Isobutene glycol

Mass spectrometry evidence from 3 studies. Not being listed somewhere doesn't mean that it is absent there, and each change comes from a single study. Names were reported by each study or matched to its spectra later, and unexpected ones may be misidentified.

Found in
cerebrospinal fluid (Homo sapiens)  1 study
blood plasma (Mus musculus)  1 study
blood serum (Mus musculus)  1 study
blood serum (Mus musculus with Pseudomonas aeruginosa)  1 study